LOC100193860 Mitochondrial import inner membrane translocase subunit Tim17/Tim22/Tim23 family protein, Zea mays [A0A1D6H9K5]

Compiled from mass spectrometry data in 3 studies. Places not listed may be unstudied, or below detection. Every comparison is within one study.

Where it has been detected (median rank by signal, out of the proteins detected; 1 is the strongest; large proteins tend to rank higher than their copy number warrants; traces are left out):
  root — rank 1300 of 5200 (1 study)
  leaf — rank 870 of 1400 (2 studies, 850 to 880)

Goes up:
  PEG osmotic stress vs control in sensitive line, in leaves of popcorn maize seedlings of the osmotic-sensitive inbred line 1877-3: quantified only in Sensitive PEG (n=3)